Mus musculus Chic2 (Cysteine-rich hydrophobic domain-containing protein 2)

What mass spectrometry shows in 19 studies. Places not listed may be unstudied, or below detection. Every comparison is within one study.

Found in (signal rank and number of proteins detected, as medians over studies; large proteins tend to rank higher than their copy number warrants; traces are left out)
Hepa 1-6 cells [rank 2500 of 7800 (1 study)]
hepatoma cells [rank 2800 of 8600 (1 study)]
T-cell blasts [rank 2700 of 4100 (1 study)]
glomerulus [rank 4100 of 6200 (2 studies, 2400 to 5800)]
testis [rank 5100 of 8400 (1 study)]
embryonic fibroblasts [rank 5000 of 7700 (3 studies, 1200 to 5700)]
BV-2 cells [rank 5100 of 8100 (1 study)]
kidney glomerulus [rank 5400 of 8800 (1 study)]
primary neurons [rank 5500 of 9200 (1 study)]
lung [rank 6600 of 9700 (1 study)]

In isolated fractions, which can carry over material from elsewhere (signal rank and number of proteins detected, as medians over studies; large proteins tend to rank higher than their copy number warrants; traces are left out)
brain endothelial cells, extracellular vesicles [rank 1400 of 4900 (1 study)]

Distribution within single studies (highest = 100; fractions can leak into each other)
fractions of 4T1 cells: motile vesicles 100, blebbisomes 50, 2800 g pellet 50, small extracellular vesicles 48, down to large extracellular vesicles 39

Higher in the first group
splenic follicular B cells from mice, sorted and activated in culture with anti-IgM and IL-4 for 24 h | Myc knockout vs control | 2.3x (n=3)
oocytes isolated from mouse ovaries | postnatal day 15 vs day 10 | 6.2x (n=6)
pancreas of mice | cerulein-induced acute pancreatitis vs sham | 1.7x (n=6)
sorted male germ cells from mouse testis | zygotene vs leptotene spermatocytes | 2.1x (n=3)

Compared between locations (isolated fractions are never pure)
extracellular vesicles from mouse 4T1 breast cancer cells | MoVes vs small EVs | 2.4x higher (n=3)
extracellular vesicles from mouse 4T1 breast cancer cells | MoVes vs large EVs | 2.2x higher (n=3)
Mus musculus T-cell blasts | exosomes vs parental cell lysate | 4.4x higher (n=3)
Mus musculus T-cell blasts | TIS vs parental cell lysate | 1.9x higher (n=3)